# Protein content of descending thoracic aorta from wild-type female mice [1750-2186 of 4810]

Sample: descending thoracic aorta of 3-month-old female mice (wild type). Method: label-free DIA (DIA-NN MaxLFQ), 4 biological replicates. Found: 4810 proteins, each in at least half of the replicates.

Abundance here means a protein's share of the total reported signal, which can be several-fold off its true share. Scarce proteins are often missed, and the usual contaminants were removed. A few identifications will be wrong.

Lipe [P54310]: 56 ppm; Ufm1 [P61961]: 56 ppm; Lzic [Q8K3C3]: 56 ppm; Mdp1 [Q9D967]: 56 ppm; Tnc [Q80YX1]: 56 ppm; Trappc8 [E9PWG2]: 56 ppm; U2af2 [P26369]: 56 ppm; Rnase4 [Q9JJH1]: 56 ppm; Mat2b [Q99LB6]: 56 ppm; Eci2 [Q9WUR2]: 56 ppm; Ndufb7 [Q9CR61]: 56 ppm; Gbe1 [Q9D6Y9]: 56 ppm; Epn2 [Q8CHU3]: 56 ppm; Ergic1 [Q9DC16]: 55 ppm; Scrn2 [Q8VCA8]: 55 ppm; Fry [E9Q8I9]: 55 ppm; Ppp3ca [P63328]: 55 ppm; Enpep [P16406]: 55 ppm; Safb [D3YXK2]: 55 ppm; Sgta [Q8BJU0]: 55 ppm; Dlg1 [Q811D0]: 55 ppm; Ccdc90b [Q8C3X2]: 55 ppm; Abi1 [Q8CBW3]: 55 ppm; Gcn1 [E9PVA8]: 55 ppm; Agfg1 [Q8K2K6]: 55 ppm; Tbc1d8b [A3KGB4]: 55 ppm; Uvrag [Q8K245]: 55 ppm; Ablim1 [Q8K4G5]: 55 ppm; Nit2 [Q9JHW2]: 55 ppm.
Uso1 [Q9Z1Z0]: 55 ppm; Rhot1 [Q8BG51]: 55 ppm; Dazap1 [Q9JII5]: 54 ppm; Vwa8 [Q8CC88]: 54 ppm; Sp100 [O35892]: 54 ppm; Dock7 [Q8R1A4]: 54 ppm; Chmp2b [Q8BJF9]: 54 ppm; Eif5 [P59325]: 54 ppm; Ap1m1 [P35585]: 54 ppm; Nif3l1 [Q9EQ80]: 54 ppm; Ikbip [Q9DBZ1]: 54 ppm; Pex19 [Q8VCI5]: 54 ppm; Vps4b [P46467]: 54 ppm; Ag2 [Q3UPL5]: 54 ppm; Aldh1l1 [Q8R0Y6]: 54 ppm; Aldh1a1 [P24549]: 54 ppm; Hsbp1 [Q9CQZ1]: 54 ppm; Lgals3 [P16110]: 54 ppm; Scamp3 [O35609]: 54 ppm; Sumo1 [P63166]: 54 ppm; Phyhd1 [Q9DB26]: 54 ppm; Kank1 [E9Q238]: 54 ppm; Pdk2 [Q9JK42]: 54 ppm; Scpep1 [Q920A5]: 54 ppm; Adsl [P54822]: 54 ppm; Agpat3 [Q9D517]: 54 ppm; Man2b1 [O09159]: 54 ppm; Mbl2 [P41317]: 54 ppm; Nipsnap1 [O55125]: 54 ppm.
Tceal5 [Q8CCT4]: 53 ppm; Colec12 [Q8K4Q8]: 53 ppm; H2-Q10 [P01898]: 53 ppm; Psmd11 [Q8BG32]: 53 ppm; Lyn [P25911]: 53 ppm; Septin5 [Q9Z2Q6]: 53 ppm; Cluh [Q5SW19]: 53 ppm; Lnpep [Q8C129]: 53 ppm; Klkb1 [P26262]: 53 ppm; Pin4 [Q9CWW6]: 53 ppm; Dctn1 [O08788]: 53 ppm; Ctnnb1 [Q02248]: 53 ppm; Armc1 [Q9D7A8]: 53 ppm; Bzw1 [Q9CQC6]: 53 ppm; Fis1 [Q9CQ92]: 53 ppm; Epdr1 [Q99M71]: 53 ppm; Fech [P22315]: 52 ppm; Ifi204 [P15092]: 52 ppm; Zfr [O88532]: 52 ppm; Puf60 [Q3UEB3]: 52 ppm; Snrpd1 [P62315]: 52 ppm; Snx1 [Q9WV80]: 52 ppm; Supt4h1a/Supt4h1b [P63271]: 52 ppm; Diablo [Q9JIQ3]: 52 ppm; Acss2 [Q9QXG4]: 52 ppm; Sephs1 [Q8BH69]: 52 ppm; Letmd1 [Q924L1]: 52 ppm; Cdc42bpb [Q7TT50]: 52 ppm; Naga [Q9QWR8]: 52 ppm.
Mgp [P19788]: 52 ppm; Acad8 [Q9D7B6]: 52 ppm; Lsm2 [O35900]: 52 ppm; Pcyt1a [P49586]: 52 ppm; Clpp [O88696]: 52 ppm; Mrc2 [Q64449]: 52 ppm; Rock2 [P70336]: 52 ppm; Cdh5 [P55284]: 52 ppm; Tmco1 [Q921L3]: 52 ppm; Sel1l [Q9Z2G6]: 52 ppm; Ano6 [Q6P9J9]: 52 ppm; Arhgef7 [Q9ES28]: 52 ppm; Fxr1 [Q61584]: 52 ppm; Ttll12 [Q3UDE2]: 51 ppm; Actl6a [Q9Z2N8]: 51 ppm; Mob1b/Mob1a [Q8BPB0]: 51 ppm; Itih2 [Q61703]: 51 ppm; Pgm2 [Q7TSV4]: 51 ppm; Nrp1 [P97333]: 51 ppm; Pdlim2 [Q8R1G6]: 51 ppm; Pkd2 [O35245]: 51 ppm; Erh [P84089]: 51 ppm; Akr1b8 [P45377]: 51 ppm; Sf3a1 [Q8K4Z5]: 51 ppm; Napg [Q9CWZ7]: 51 ppm; Srp68 [Q8BMA6]: 51 ppm; Thsd4 [Q3UTY6]: 51 ppm; Eif5b [Q05D44]: 51 ppm; Dnm3 [Q8BZ98]: 51 ppm.
Ubqln2 [Q9QZM0]: 51 ppm; Ece1 [Q4PZA2]: 51 ppm; Stat5b [P42232]: 51 ppm; C4b [P01029]: 51 ppm; Nebl [Q9DC07]: 51 ppm; Aprt [P08030]: 51 ppm; Clec10a [P49300]: 51 ppm; Fxr2 [Q9WVR4]: 51 ppm; Thnsl2 [Q80W22]: 51 ppm; Cdc37 [Q61081]: 51 ppm; Wbp11 [Q923D5]: 50 ppm; Ca5b [Q9QZA0]: 50 ppm; Snrnp40 [Q6PE01]: 50 ppm; Ric8a [Q3TIR3]: 50 ppm; Psmd12 [Q9D8W5]: 50 ppm; Rae1 [Q8C570]: 50 ppm; Idi1 [P58044]: 50 ppm; Acin1 [Q9JIX8]: 50 ppm; Edf1 [Q9JMG1]: 50 ppm; Serpinf2 [Q61247]: 50 ppm; Mtch1 [Q791T5]: 50 ppm; Qki [Q9QYS9]: 50 ppm; Ubtf [P25976]: 50 ppm; Ank2 [Q8C8R3]: 50 ppm; Tbl2 [Q9R099]: 50 ppm; Tax1bp3 [Q9DBG9]: 50 ppm; Myl6b [Q8CI43]: 50 ppm; Inpp5a [Q7TNC9]: 50 ppm; Dync1li2 [Q6PDL0]: 50 ppm.
Stoml2 [Q99JB2]: 50 ppm; Tomm70 [Q9CZW5]: 50 ppm; Aars1 [Q8BGQ7]: 50 ppm; Ptbp3 [Q8BHD7]: 50 ppm; Vcam1 [P29533]: 50 ppm; Opa1 [P58281]: 50 ppm; Cops7a [Q9CZ04]: 50 ppm; Smarcc2 [Q6PDG5]: 50 ppm; Drap1 [Q9D6N5]: 50 ppm; Phf5a [P83870]: 50 ppm; Dhrs7b [Q99J47]: 50 ppm; Mpst [Q99J99]: 50 ppm; Cd151 [O35566]: 50 ppm; Cst3 [P21460]: 50 ppm; Serpind1 [P49182]: 50 ppm; Ptgs1 [P22437]: 50 ppm; Guk1 [Q64520]: 50 ppm; Triobp [Q99KW3]: 50 ppm; Aarsd1 [Q3THG9]: 50 ppm; Mmrn2 [A6H6E2]: 50 ppm; Uba2 [Q9Z1F9]: 49 ppm; Nhlrc2 [Q8BZW8]: 49 ppm; Pcna [P17918]: 49 ppm; Twf2 [Q9Z0P5]: 49 ppm; Cops8 [Q8VBV7]: 49 ppm; Rab21 [P35282]: 49 ppm; Enpp1 [P06802]: 49 ppm; Lancl1 [O89112]: 49 ppm; Sec62 [Q8BU14]: 49 ppm.
Reep3 [Q99KK1]: 49 ppm; Pcnp [Q6P8I4]: 49 ppm; Thrsp [Q62264]: 49 ppm; H2-K1 [P01901]: 49 ppm; Ubl4a [P21126]: 49 ppm; Fdx1 [P46656]: 49 ppm; Ehd3 [Q9QXY6]: 49 ppm; Prmt1 [Q9JIF0]: 49 ppm; Grcc10 [O35127]: 49 ppm; C1qa [P98086]: 49 ppm; Psmb10 [O35955]: 49 ppm; Igkv8-27 [A0A075B5N4]: 49 ppm; Nars1 [Q8BP47]: 49 ppm; Emc8 [O70378]: 49 ppm; Tmem11 [Q8BK08]: 49 ppm; Arfgap3 [Q9D8S3]: 49 ppm; Fkbp5 [Q64378]: 49 ppm; Pon2 [Q62086]: 48 ppm; Rida [P52760]: 48 ppm; Atp6v0d1 [P51863]: 48 ppm; Ighg2c [A0A0A6YY53]: 48 ppm, found in 3 of 4; Dock9 [Q8BIK4]: 48 ppm; Fkbp8 [O35465]: 48 ppm; Reck [Q9Z0J1]: 48 ppm; Ncln [Q8VCM8]: 48 ppm; Tsnax [Q9QZE7]: 48 ppm; Tars2 [Q3UQ84]: 48 ppm; Ndufa3 [Q9CQ91]: 48 ppm; Gpx7 [Q99LJ6]: 48 ppm.
Sar1b [Q9CQC9]: 48 ppm; Acsl4 [Q9QUJ7]: 48 ppm; Lamb1 [P02469]: 48 ppm; Ap3b1 [Q9Z1T1]: 48 ppm; Snca [O55042]: 48 ppm; Uaca [Q8CGB3]: 48 ppm; Prpf8 [Q99PV0]: 48 ppm; Myl12a [Q6ZWQ9]: 48 ppm; Emilin1 [Q99K41]: 48 ppm; Cox7b [P56393]: 48 ppm; Abce1 [P61222]: 48 ppm; Mcts1 [Q9DB27]: 48 ppm; Fdps [Q920E5]: 47 ppm; Akr1c14 [Q91WT7]: 47 ppm; Cdc42ep4 [Q9JM96]: 47 ppm; Inpp4a [Q9EPW0]: 47 ppm; Maoa [Q64133]: 47 ppm; Ntn4 [Q9JI33]: 47 ppm; Fundc2 [Q9D6K8]: 47 ppm; Plcb3 [P51432]: 47 ppm; Synj2bp [Q9D6K5]: 47 ppm; Sdhc [Q9CZB0]: 47 ppm; Ndufb9 [Q9CQJ8]: 47 ppm; Rbm8a [Q9CWZ3]: 47 ppm; Acot11 [Q8VHQ9]: 47 ppm; Sf3b6 [P59708]: 47 ppm; Prpsap1 [Q9D0M1]: 47 ppm; Wbp2 [P97765]: 47 ppm; Ppbp [Q9EQI5]: 47 ppm, found in 3 of 4.
Nudcd3 [Q8R1N4]: 47 ppm; Prrc1 [Q3UPH1]: 47 ppm; Eif4e [P63073]: 47 ppm; Ilf3 [Q9Z1X4]: 47 ppm; Atp1b1 [P14094]: 47 ppm; Mcee [Q9D1I5]: 46 ppm; Rp2 [Q9EPK2]: 46 ppm; Tfam [P40630]: 46 ppm; Palmd [Q9JHU2]: 46 ppm; Gstt3 [Q99L20]: 46 ppm; Fmo3 [P97501]: 46 ppm; Art4 [Q9CRA0]: 46 ppm; Manba [Q8K2I4]: 46 ppm; Epb41l3 [Q9WV92]: 46 ppm; Nolc1 [E9Q5C9]: 46 ppm; Unc119b [Q8C4B4]: 46 ppm; Eif4g2 [Q62448]: 46 ppm; Praf2 [Q9JIG8]: 46 ppm; Akr1b10 [G5E895]: 46 ppm; Pdxdc1 [Q99K01]: 46 ppm; Rcc1 [Q8VE37]: 46 ppm; Chmp1b1 [Q99LU0]: 46 ppm; Engase [Q8BX80]: 46 ppm; Alcam [Q61490]: 46 ppm; Slc43a1 [Q8BSM7]: 46 ppm; Btf3 [Q64152]: 46 ppm; Cdv3 [Q4VAA2]: 46 ppm; Ncstn [P57716]: 46 ppm; Psip1 [Q99JF8]: 46 ppm.
Bckdha [P50136]: 46 ppm; Cyb5r1 [Q9DB73]: 46 ppm; Dguok [Q9QX60]: 46 ppm; Hdac1 [O09106]: 46 ppm; Srsf10 [Q9R0U0]: 46 ppm; Ankmy2 [Q3TPE9]: 46 ppm; C1qc [Q02105]: 46 ppm; Dhx15 [O35286]: 46 ppm; Pmpcb [Q9CXT8]: 46 ppm; Cr1l [Q64735]: 46 ppm; Cryab [P23927]: 46 ppm; Thop1 [Q8C1A5]: 46 ppm; Znf207 [Q9JMD0]: 46 ppm; Cisd3 [B1AR13]: 46 ppm; Fkbp3 [Q62446]: 46 ppm; Mars1 [Q68FL6]: 46 ppm; Cobll1 [Q3UMF0]: 45 ppm; Vasn [Q9CZT5]: 45 ppm; Ccn2 [P29268]: 45 ppm; Dnajc8 [Q6NZB0]: 45 ppm; Afdn [Q9QZQ1]: 45 ppm; Chmp3 [Q9CQ10]: 45 ppm; Cpne2 [P59108]: 45 ppm; Actr1b [Q8R5C5]: 45 ppm; Glb1 [P23780]: 45 ppm; Dst [Q91ZU6]: 45 ppm; Xpo1 [Q6P5F9]: 45 ppm; UPF0598 protein C8orf82 homolog (Q8VE95): 45 ppm; Pabpn1 [Q8CCS6]: 45 ppm.
Eif2a [Q8BJW6]: 45 ppm; Tor1b [Q9ER41]: 45 ppm; Sec13 [Q9D1M0]: 45 ppm; Slc25a22 [Q9D6M3]: 45 ppm; Ipo5 [Q8BKC5]: 45 ppm; Lsm7 [Q9CQQ8]: 45 ppm; Clptm1 [Q8VBZ3]: 45 ppm; Prps1 [Q9D7G0]: 45 ppm; Aimp2 [Q8R010]: 45 ppm; Thumpd1 [Q99J36]: 45 ppm; Tom1l2 [Q5SRX1]: 45 ppm; Fcgrt [Q61559]: 45 ppm; Ppp2r5a [Q6PD03]: 45 ppm; Armc10 [Q9D0L7]: 45 ppm; Gfm1 [Q8K0D5]: 45 ppm; Prep [Q9QUR6]: 45 ppm; Hmox2 [O70252]: 45 ppm; Bag6 [Q9Z1R2]: 45 ppm; Cdipt [Q8VDP6]: 45 ppm; Cotl1 [Q9CQI6]: 44 ppm; C1qtnf5 [Q8K479]: 44 ppm; Clec3b [P43025]: 44 ppm; Pofut2 [Q8VHI3]: 44 ppm; Atl2 [Q6PA06]: 44 ppm; Mb [P04247]: 44 ppm; Adss2 [P46664]: 44 ppm; Bckdhb [Q6P3A8]: 44 ppm; Serpina6 [Q06770]: 44 ppm; Dhrs4 [Q99LB2]: 44 ppm.
Kif1c [O35071]: 44 ppm; Snx17 [Q8BVL3]: 44 ppm; Cryz [P47199]: 44 ppm; Spcs3 [Q6ZWQ7]: 44 ppm; Pfdn6 [Q03958]: 44 ppm; Snx9 [Q91VH2]: 44 ppm; Yipf5 [Q9EQQ2]: 44 ppm; Preb [Q9WUQ2]: 44 ppm; Tln2 [Q71LX4]: 44 ppm; Hook3 [Q8BUK6]: 44 ppm; Dhodh [O35435]: 44 ppm; Fubp3 [A2AJ72]: 44 ppm; Iars1 [Q8BU30]: 44 ppm; Tnpo1 [Q8BFY9]: 44 ppm; Tsg101 [Q61187]: 44 ppm; Prph [P15331]: 44 ppm; Cnpy4 [Q8BQ47]: 44 ppm; Clip1 [Q922J3]: 44 ppm; Ston1 [Q8CDJ8]: 44 ppm; Apeh [Q8R146]: 44 ppm; Naprt [Q8CC86]: 44 ppm; Acsf3 [Q3URE1]: 44 ppm; Bub3 [Q9WVA3]: 44 ppm; Poglut1 [Q8BYB9]: 44 ppm; Rangap1 [P46061]: 44 ppm; Fam3c [Q91VU0]: 44 ppm; Itga9 [B8JK39]: 44 ppm; Man2a1 [P27046]: 44 ppm; Srsf4 [Q8VE97]: 44 ppm.
Acbd3 [Q8BMP6]: 44 ppm; Nagk [Q9QZ08]: 44 ppm; Itsn1 [Q9Z0R4]: 43 ppm; Sco1 [Q5SUC9]: 43 ppm; Glipr2 [Q9CYL5]: 43 ppm; Rps15 [P62843]: 43 ppm; Dennd10 [Q9D8N2]: 43 ppm; Stt3b [Q3TDQ1]: 43 ppm; Hacd2 [Q9D3B1]: 43 ppm; Asrgl1 [Q8C0M9]: 43 ppm; Arrb1 [Q8BWG8]: 43 ppm; Psmd5 [Q8BJY1]: 43 ppm; Uchl3 [Q9JKB1]: 43 ppm; Tomm5 [B1AXP6]: 43 ppm; Git1 [Q68FF6]: 43 ppm; Eif4a3 [Q91VC3]: 43 ppm; Dysf [Q9ESD7]: 43 ppm; Snrpa [Q62189]: 43 ppm; Chpt1 [Q8C025]: 43 ppm; Bcl2l13 [P59017]: 43 ppm; Crtap [Q9CYD3]: 43 ppm; Lrg1 [Q91XL1]: 43 ppm; Sardh [Q99LB7]: 43 ppm; Dctn6 [Q9WUB4]: 43 ppm; Plod1 [Q9R0E2]: 43 ppm; Eno3 [P21550]: 43 ppm; Lsm6 [P62313]: 43 ppm; Pycr3 [Q9DCC4]: 43 ppm; Tm9sf3 [Q9ET30]: 43 ppm.
Eif1ax [Q8BMJ3]: 43 ppm; Uba5 [Q8VE47]: 43 ppm; Gnai3 [Q9DC51]: 43 ppm; Tmem201 [A2A8U2]: 43 ppm; Gnao1 [P18872]: 42 ppm; Sae1 [Q9R1T2]: 42 ppm; Colgalt1 [Q8K297]: 42 ppm; Prkcd [P28867]: 42 ppm; Gpx8 [Q9D7B7]: 42 ppm; Fhip2a [Q8CDM8]: 42 ppm; Gpld1 [O70362]: 42 ppm; Lancl2 [Q9JJK2]: 42 ppm; D8Ertd738e [Q8R1F0]: 42 ppm, found in 3 of 4; Ppif [Q99KR7]: 42 ppm; Mfsd10 [Q9D2V8]: 42 ppm; Sf3a3 [Q9D554]: 42 ppm; Limd1 [Q9QXD8]: 42 ppm; Nes [Q6P5H2]: 42 ppm; Fetub [Q9QXC1]: 42 ppm; Ncald [Q91X97]: 42 ppm; Fbln7 [Q501P1]: 42 ppm; Ranbp2 [Q9ERU9]: 42 ppm; Supv3l1 [Q80YD1]: 42 ppm; Adam10 [O35598]: 42 ppm; Gstm7 [Q80W21]: 42 ppm; Faf2 [Q3TDN2]: 42 ppm; Ezr [P26040]: 42 ppm; Cul3 [Q9JLV5]: 42 ppm; Ptgr1 [Q91YR9]: 42 ppm.
Mapre3 [Q6PER3]: 42 ppm; Rala [P63321]: 42 ppm; Mxra8 [Q9DBV4]: 42 ppm; Sra1 [Q80VJ2]: 42 ppm; Metap2 [O08663]: 42 ppm; Ig kappa chain V-V region HP R16.7 (P01644): 42 ppm; Nae1 [Q8VBW6]: 42 ppm; Ist1 [Q9CX00]: 42 ppm; Galm [Q8K157]: 42 ppm; Paox [Q8C0L6]: 42 ppm; Stxbp3 [Q60770]: 42 ppm; Gmpr2 [Q99L27]: 42 ppm; Dlgap4 [B1AZP2]: 42 ppm; Ifitm2 [Q99J93]: 42 ppm; Pnpo [Q91XF0]: 42 ppm; Pip4k2a [O70172]: 42 ppm; Eif3i [Q9QZD9]: 42 ppm; Trim47 [Q8C0E3]: 41 ppm; Pdpn [Q62011]: 41 ppm; Naa50 [Q6PGB6]: 41 ppm; Mark1 [Q8VHJ5]: 41 ppm; Dsp [E9Q557]: 41 ppm; Tmem63a [Q91YT8]: 41 ppm; Nmt1 [O70310]: 41 ppm; Cmc2 [Q8K199]: 41 ppm; Ppil1 [Q9D0W5]: 41 ppm; Fv4 [P11370]: 41 ppm; Jam3 [Q9D8B7]: 41 ppm; Fut11 [Q8BHC9]: 41 ppm.
Rps6ka3 [P18654]: 41 ppm; Prkg1 [P0C605]: 41 ppm.